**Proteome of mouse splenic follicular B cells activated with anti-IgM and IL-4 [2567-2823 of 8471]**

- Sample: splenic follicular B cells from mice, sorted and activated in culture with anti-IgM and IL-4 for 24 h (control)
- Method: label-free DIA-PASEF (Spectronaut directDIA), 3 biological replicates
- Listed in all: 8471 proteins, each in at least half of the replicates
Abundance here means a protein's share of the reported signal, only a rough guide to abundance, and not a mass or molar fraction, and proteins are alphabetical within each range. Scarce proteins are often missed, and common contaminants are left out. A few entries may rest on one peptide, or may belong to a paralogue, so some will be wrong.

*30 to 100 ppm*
- Aamp
- Acad10
- Acap2
- Acsl1
- Acsl3
- Actr10
- Adrm1
- Afg3l1
- Akt2
- Alcam
- Aldh6a1
- Arfrp1
- Asap1
- Asrgl1
- Atg2a
- Atg3
- Atg4b
- Atl2
- Atp6v1f
- Avl9
- Bcl11a
- Bcl2l13
- Bcs1l
- Bdh1
- Bicra
- Bmp2k
- Brat1
- Ca2
- Cbfb
- Ccdc25
- Ccm2
- Cd40
- Cdk17
- Cdk6
- Cep135
- Cfap20
- Cfdp1
- Chd1
- Chd1l
- Ciapin1
- Ckap4
- Clasp1
- Clp1
- Clpx
- Cnot3
- Cog5
- Cog7
- Commd3
- Cox6a1
- Creld2
- Cuta
- Cwc27
- Cyld
- Cyp20a1
- Dad1
- Dcp1a
- Dctn4
- Ddx49
- Ddx51
- Dennd3
- Dglucy
- Dicer1
- Dtx3l
- Efhd2
- Eif2b1
- Eif2b2
- Engase
- Enoph1
- Epg5
- Ercc2
- Ercc3
- Ets1
- Exosc1
- Exosc3
- Exosc6
- Faf1
- Fbxo38
- Fbxo4
- Fcgr2
- Fkbp8
- Gbe1
- Gbp2
- Gid8
- Gk
- Gmfg
- Gnl1
- Gnpda2
- Golph3
- Gpkow
- Gpsm3
- Grcc10
- Gsk3a
- Gsr
- Gss
- Gstm1
- Gtf3c2
- Gtf3c3
- Guk1
- Gusb
- H2bc21
- Hectd4
- Hexa
- Hint2
- Hltf
- Hmga1
- Hspa2
- Icam1
- Ino80
- Inpp5k
- Ints8
- Ipo11
- Iqsec1
- Jak2
- Kgd4
- Lamtor1
- Lemd3
- LRWD1
- Lsg1
- Lsm14a
- Map4k4
- Mapk9
- Mbd3
- Mboat7
- Med12
- Mepce
- Mettl16
- Mkln1
- Morf4l1
- Mpc2
- Mphosph10
- Mroh1
- Mrpl39
- Mrpl45
- Mrps22
- Mrps9
- Mtfr1l
- Mtmr3
- Mtpap
- Mtr
- Myof
- Naa10
- Naa35
- Nacc1
- Nbn
- Ncor2
- Ndufb6
- Nfrkb
- Nhlrc2
- Nmral1
- Nob1
- Noc3l
- Nol8
- Osbpl9
- Pabpc4l
- Pacsin2
- Pdhx
- Pdk1
- Pfdn1
- Pgm2l1
- Phf2
- Phf8
- Phpt1
- Pi4kb
- Pigk
- Pkn2
- Plcl2
- Pola1
- Pold3
- Poldip2
- Polr1c
- Polr2e
- Ppp1r10
- Ppp1r14b
- Ppp4r3b
- Prkaca
- Prps2
- Ptcd3
- Pum2
- Q9D937 Uncharacterized protein C11orf98 homolog
- Qtrt1
- Qtrt2
- Rab8b
- Rabgap1
- Rasa1
- Rbm38
- Rbm4
- Rexo4
- Rhot1
- Rida
- Ripk2
- Rnf31
- Rpe
- Rps26
- Rptor
- Rrp1
- Rtf2
- Saal1
- Samd9l
- Selenot
- Setdb1
- Shc1
- Sirt2
- Slc25a20
- Smarca2
- Smarcal1
- Smndc1
- Snap23
- Sptlc2
- Srpk1
- Sts
- Stub1
- Suz12
- Synrg
- Taf5
- Taf6
- Taf9b
- Tax1bp1
- Tbc1d9b
- Tbl1xr1
- Tbpl1
- Tgs1
- Thoc5
- Tmx1
- Tmx2
- Tnfaip3
- Tor1a
- Tprg1l
- Trappc5
- Trir
- Trp53i11
- Tsc22d4
- Tsfm
- Ttc7a
- Ube2q1
- Ubxn6
- Uck1
- Uckl1
- Ufc1
- Unc119b
- Uqcrh
- Usp38
- Usp48
- Vav2
- Vipas39
- Vps26c
- Vps50
- Vps53
- Washc2
- Wdr7
- Wdr81
- Wwp2
- Xpo6
- Yars2
- Zbtb38
- Zbtb8os
- Zmpste24
- Zw10